**Dixin (DIXDC1), Homo sapiens [Q155Q3]**

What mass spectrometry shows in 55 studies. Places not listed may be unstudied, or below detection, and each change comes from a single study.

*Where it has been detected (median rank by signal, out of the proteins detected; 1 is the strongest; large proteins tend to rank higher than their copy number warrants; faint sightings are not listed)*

- soleus muscle: rank 270 of 5800 (1 study)
- C-33 A cells: rank 640 of 1400 (1 study)
- germinal vesicle oocytes: rank 1500 of 6000 (1 study)
- SiHa cells: rank 760 of 1400 (1 study)
- heart left ventricle: rank 1700 of 5500 (1 study)
- 2-cell embryo: rank 1800 of 6100 (1 study)
- blastocyst: rank 1900 of 5800 (1 study)
- IMR-90 cells: rank 2600 of 8100 (1 study)
- decidua: rank 1300 of 1900 (1 study)
- fibroblasts: rank 2700 of 6800 (1 study)
- astrocytes: rank 2900 of 5600 (1 study)
- astrocytes (Homo sapiens with Severe acute respiratory syndrome coronavirus 2): rank 3000 of 5600 (1 study)
- astrocytes (Homo sapiens with Human immunodeficiency virus 1 with Severe acute respiratory syndrome coronavirus 2): rank 3000 of 5600 (1 study)
- proximal tubular epithelial cells: rank 3400 of 6400 (1 study)
- fibroblasts (Homo sapiens with Human betaherpesvirus 5): rank 3800 of 6900 (1 study)
- SUM159PT cells: rank 4100 of 7200 (1 study)
- renal proximal tubular epithelial cells: rank 4300 of 7500 (1 study)
- renal proximal tubular epithelial cells (Homo sapiens with BK polyomavirus): rank 4300 of 7500 (1 study)
- ARPE-19 cells: rank 4600 of 8300 (1 study)
- VL-17A cells: rank 4000 of 6100 (1 study)
- cancer cell lines: rank 4500 of 7300 (1 study)
- HEK293T cells: rank 4500 of 7000 (2 studies, 4400 to 4500)
- Mast97 cells: rank 5000 of 8700 (1 study)
- D283 Med cells: rank 5300 of 9600 (1 study)
- prefrontal cortex: rank 5100 of 8500 (1 study)
- SH-SY5Y cells: rank 5100 of 8400 (3 studies, 4500 to 5400)
- HEK293 cells: rank 4700 of 7100 (3 studies, 3500 to 7100)
- MD55A3 cells: rank 5000 of 7700 (1 study)
- MAST109 cells: rank 5300 of 8700 (1 study)
- KCNR cells: rank 5500 of 8700 (1 study)
- HepG2 cells: rank 5400 of 8200 (1 study)
- HEK293 Flp-In cells: rank 5600 of 8400 (1 study)
- kidney tubular epithelial cells: rank 5900 of 9200 (1 study)
- 1321N1 cells: rank 6500 of 11000 (1 study)
- Huh7 cells: rank 6600 of 10000 (2 studies)
- MDA-MB-468 cells: rank 7200 of 11000 (1 study)

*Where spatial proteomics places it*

- actin cytoskeleton, cytosol: HEK293 cells

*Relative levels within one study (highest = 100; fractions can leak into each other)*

- soft tissue cancer cell lines 100, bone cancer cell lines 79, kidney cancer cell lines 44, autonomic ganglia cancer cell lines 36, down to pleura cancer cell lines 27
- HCC1569 cells 100, SK-BR-3 cells 68, BT-549 cells 48, HCC1187 cells 39, down to MCF7 cells 27
- MDA-MB-157 cells 100, T47D cells 79, CAL-51 cells 77, HCC1143 cells 73, down to BT-20 cells 42
- fractions of neural stem cells: nucleus 100, whole 62, cytosol 49

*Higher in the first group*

- BRG1 knockout after 8 months vs early time point — human HCT116 colorectal cancer cells — 1.5-fold (n=2)
- day 4 vs day 0 of neuronal differentiation — H9 human embryonic stem cells differentiating into induced neurons by NGN2 induction — 1.7-fold (n=2)
- day 6 vs day 0 of neuronal differentiation — H9 human embryonic stem cells differentiating into induced neurons by NGN2 induction — 1.9-fold (n=2)
- day 8 vs day 0 of neuronal differentiation — H9 human embryonic stem cells differentiating into induced neurons by NGN2 induction — 1.9-fold (n=2)
- day 10 vs day 0 of neuronal differentiation — H9 human embryonic stem cells differentiating into induced neurons by NGN2 induction — 1.9-fold (n=2)
- day 12 vs day 0 of neuronal differentiation — H9 human embryonic stem cells differentiating into induced neurons by NGN2 induction — 2-fold (n=2)
- chronic BRAF-inhibitor resistant vs parental, both DMSO-treated — human K029A melanoma cells — 3.1-fold (n=3)
- reconditioning with whole blood vs decellularized — tissue-engineered human veins — 1.6-fold (n=15)

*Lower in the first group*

- riboflavin-deficient vs 1 µM riboflavin medium, 144 h — human A375 melanoma cells — 1.7-fold (n=5)
- CR-1-31-B (10 nM, 36 h) vs DMSO — human A375 melanoma cells — quantified only in A375 DMSO (n=4)
- covalent PIN1 inhibitor CL41 vs DMSO — cultured human cells — 1.6-fold (n=2)
- Torin plus ATR inhibitor vs Torin alone — cultured human cells (FamB set) — 1.5-fold (n=4)
- doxycycline-induced AFG3L2 E408Q vs uninduced (DMSO) — human HEK cells with inducible His-tagged AFG3L2 — 1.5-fold (n=5)
- doxycycline-induced SPG7 E409Q vs uninduced (DMSO) — human HEK cells with inducible His-tagged SPG7 — 2.3-fold (n=5)
- induced hepatocytes vs iPSCs, both control — induced hepatocytes differentiated from human iPSCs in culture vs human induced pluripotent stem cells — quantified only in iPSC control (n=5)
- day 17 of differentiation vs day 0 — human induced pluripotent stem cells differentiated into keratinocytes in culture — quantified only in Day 0 (n=5)
- WEHI-092 (6 h) vs DMSO — human MDA-MB-231 breast cancer cells — quantified only in control 6 h (n=5)
- doxycycline-induced CDS2 knockout vs DMSO vehicle — human OMM2.5 uveal melanoma cells expressing Cas9 with a doxycycline-inducible CDS2 sgRNA — 1.6-fold (n=3)
- day 3 vs day 0 of neuronal induction, 2D culture — human ReNcell neural stem cells differentiated into neurons — 1.9-fold (n=2)
- day 8 vs day 0 of neuronal induction, 2D culture — human ReNcell neural stem cells differentiated into neurons — 2.1-fold (n=2)
- day 18 vs day 0 of neuronal induction, 2D culture — human ReNcell neural stem cells differentiated into neurons — 3-fold (n=2)
- day 3 vs day 0 of neuronal induction, 3D culture — human ReNcell neural stem cells differentiated into neurons — 1.9-fold (n=2)
- day 18 vs day 0 of neuronal induction, 3D culture — human ReNcell neural stem cells differentiated into neurons — 2.7-fold (n=2)
- differentiation for 10 days vs undifferentiated, wild type — human SH-SY5Y neuroblastoma cells — 1.5-fold (n=3)
- Sertoli cell only syndrome vs obstructive azoospermia with normal spermatogenesis — formalin-fixed paraffin-embedded testis biopsies from men with azoospermia — 2-fold (n=9)
- temozolomide for 6 days vs untreated — human U251 glioblastoma cells under continuous temozolomide treatment — 1.7-fold (n=5)
- H2O2 (60 min) vs untreated — chromatin fraction of human U2OS cells — quantified only in untreated (n=4)
- EL133 vs DMSO — human U2OS cells — 1.5-fold (n=4)
- 100 mM ethanol for 48 h vs untreated — human VL-17A cells (HepG2 derivative overexpressing alcohol dehydrogenase and CYP2E1) — 1.6-fold (n=5)

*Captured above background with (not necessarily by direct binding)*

- PLK1-3HA pull-down vs control pull-down — anti-HA pull-downs from human cultured cells arrested in mitosis with nocodazole and treated with BI-2536 — 4.4-fold (n=6)
- MFN2 pull-down vs IgG control pull-down, in wild-type cells — anti-MFN2 immunoprecipitations from human MShef11 embryonic stem cells vs anti-IgG control immunoprecipitations from human MShef11 embryonic stem cells — 2-fold (n=3)

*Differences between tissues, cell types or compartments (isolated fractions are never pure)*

- nucleus vs whole cell input — human neural stem cells — 1.6-fold higher (n=4)
- nucleus vs cytosol — human neural stem cells — 2-fold higher (n=4)

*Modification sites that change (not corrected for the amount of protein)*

- S261 phosphorylation (Q155Q3): 8 days vs 0 min of differentiation — human pluripotent stem cells differentiating into cerebral organoids — 1.4-fold higher (n=4)
- T612 phosphorylation (Q155Q3): DYRK1A(WT)-SFB overexpression vs parental — human RPE-1 retinal pigment epithelial cells — 3.8-fold higher (n=4)
- T612 phosphorylation (Q155Q3): kinase-dead DYRK1A(K188R)-SFB vs wild-type DYRK1A-SFB overexpression — human RPE-1 retinal pigment epithelial cells — 3.8-fold lower (n=4)